## Caenorhabditis elegans cyn-13 – Peptidyl-prolyl cis-trans isomerase E [Q9U2S6]

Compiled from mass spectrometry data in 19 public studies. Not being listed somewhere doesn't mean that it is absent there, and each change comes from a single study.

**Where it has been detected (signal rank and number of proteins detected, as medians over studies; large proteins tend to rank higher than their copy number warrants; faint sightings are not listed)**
- gonad; rank 1000 of 2500 (1 study)
- embryo; rank 1000 of 1900 (1 study)
- whole organism; rank 1700 of 4500 (5 studies, 1500 to 2100)
- young adult; rank 2100 of 5200 (2 studies, 1600 to 2700)
- whole animal; rank 2100 of 5000 (3 studies, 2000 to 2800)
- whole body; rank 2200 of 5100 (4 studies, 2000 to 2400)
- adult worm; rank 1400 of 2100 (1 study)

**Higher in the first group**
- single whole adult Caenorhabditis elegans worms | adult day 10 vs adult day 1 | 2.3x (n=10)
- single whole adult Caenorhabditis elegans worms | adult day 5 vs adult day 1 | 1.6x (n=11)
- insoluble protein aggregates from Caenorhabditis elegans | day 6 vs day 0, wild type | 1.7x (n=3)
- whole Caenorhabditis elegans worms | ufd-3 mutant vs wild type | 1.6x (n=3)

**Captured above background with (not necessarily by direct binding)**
- antiserum co-immunoprecipitations from lysate of mixed-stage Caenorhabditis elegans worms | Sip1 pull-down vs pre-immune serum control, at 20 °C | 2.5x (n=3)
- oligo(dT) pull-downs from young adult wild-type Caenorhabditis elegans worms | UV-crosslinked vs non-crosslinked oligo(dT) capture, wild type | quantified only in WT crosslinked (n=2)
- oligo(dT) pull-downs from young adult vhl-1(ok161) mutant Caenorhabditis elegans worms | UV-crosslinked vs non-crosslinked oligo(dT) capture, vhl-1(ok161) mutant | 50x (n=2)

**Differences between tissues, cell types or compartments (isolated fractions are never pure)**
- Caenorhabditis elegans | gonad vs intestine, tissue pooled from five worms | 5.1x higher (n=4)